== dsdA (D-serine dehydratase) in Escherichia coli [P00926] ==

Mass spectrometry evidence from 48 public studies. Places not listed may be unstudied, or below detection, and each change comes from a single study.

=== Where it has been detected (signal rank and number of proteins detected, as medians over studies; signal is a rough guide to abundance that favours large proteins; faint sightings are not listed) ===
  cultured cells (Escherichia coli with Escherichia virus T7)	#670 of 2700 (1 study)
  cultured cells	#710 of 1900 (41 studies, middle half 500 to 990)
  cultured cells (Escherichia coli with Piromyces finnis)	#920 of 1600 (1 study)
  cultured cells (Escherichia coli with Escherichia phage hildybeyeler)	#1200 of 2400 (1 study)
  biofilm	#1300 of 2100 (2 studies, 1100 to 1600)
  biofilm (Proteus mirabilis with Escherichia coli with Enterococcus faecalis)	#2500 of 5700 (1 study)
  biofilm (Proteus mirabilis with Escherichia coli)	#3000 of 5300 (1 study)

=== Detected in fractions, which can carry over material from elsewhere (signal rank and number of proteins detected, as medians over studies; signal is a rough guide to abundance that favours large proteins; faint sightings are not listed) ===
  cultured cells, membrane vesicles, gradient fraction 10	#180 of 1100 (1 study)
  cultured cells, membrane vesicles	#230 of 1500 (1 study)
  cultured cells, membrane vesicles, gradient fraction 8	#290 of 2000 (1 study)
  cultured cells, membrane vesicles, gradient fraction 7	#340 of 2000 (1 study)
  cultured cells, membrane vesicles, gradient fraction 11	#340 of 1900 (1 study)
  cultured cells, membrane vesicles, gradient fraction 6	#400 of 2000 (1 study)
  cultured cells, membranes	#430 of 2000 (1 study)
  cultured cells, membrane vesicles, gradient fraction 5	#500 of 2000 (1 study)
  cultured cells, membrane vesicles, gradient fraction 4	#550 of 2000 (1 study)

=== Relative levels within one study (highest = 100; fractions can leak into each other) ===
  fractions of cultured cells: membrane vesicles 100, membrane vesicles, gradient fraction 8 98, membrane vesicles, gradient fraction 10 92, membrane vesicles, gradient fraction 7 81, down to membrane vesicles, gradient fraction 3 53

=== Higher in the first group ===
  Escherichia coli K-12 cells | editing-deficient IleRS vs wild-type IleRS, both with clpB deletion and norvaline added | 1.8-fold (n=4)
  uropathogenic Escherichia coli CFT073 cells grown in MOPS glucose minimal medium | fur deletion vs wild type, anaerobic growth | 1.6-fold (n=3)
  Escherichia coli BW25113 cells grown in Mueller Hinton broth, exponential phase | tolC ybjP double deletion vs wild type, exponential phase | 1.7-fold (n=3)
  Escherichia coli BW25113 cells grown in Mueller Hinton broth, stationary phase | tolC ybjP double deletion vs wild type, stationary phase | 1.5-fold (n=3)

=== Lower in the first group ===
  Escherichia coli K-12 MG1655 cells | L31 deletion vs wild type | 2-fold (n=3)
  Escherichia coli cells | pta mutant vs wild type | 13-fold (n=3)
  Escherichia coli MG1655 cells grown in LB | dnaKJ and lon deletion vs wild type | 2.1-fold (n=2)
  Escherichia coli BW25113 cultures | CP4-57 prophage deletion vs wild type, mid-log in LB | 1.5-fold (n=3)
  Escherichia coli BW25113 cultures | ssrA deletion vs wild type, mid-log in LB | 1.5-fold (n=3)
  Escherichia coli BW25113 cultures carrying the pMW118 vector | ssrA deletion vs wild type, both with pMW118 vector | 1.6-fold (n=3)
  Escherichia coli K-12 cells growing in LB | 90 min outgrowth vs stationary phase (0 min) | 2-fold (n=2)
  Escherichia coli K-12 MG1655 cells grown in Gutnick minimal medium and nitrogen-starved for 24 h | hfq deletion vs wild type | 1.4-fold (n=3)
  Escherichia coli ATCC 25922 grown to early stationary phase in Mueller-Hinton broth | nitroxoline-resistant mutant M7 vs wild type | 1.5-fold (n=4)
  Escherichia coli ATCC 25922 grown to early stationary phase in Mueller-Hinton broth | nitroxoline-resistant mutant M10 vs wild type | 2.2-fold (n=4)
  Escherichia coli K-12 MG1655 cultures | lon E240K suppressor vs rnpA49 parent, both at 30 C | 1.3-fold (n=2)
  Escherichia coli K-12 MG1655 cultures | lon E240K suppressor vs rnpA49 parent, both at 40 C | 1.5-fold (n=2)
  Escherichia coli clinical isolate FI14 cultures in LB medium | recA deletion vs wild type, both treated with ciprofloxacin | 2.1-fold (n=6)
  Escherichia coli BW25113 cells grown anaerobically in LB with nitrate | tusA deletion vs wild type | 1.6-fold (n=3)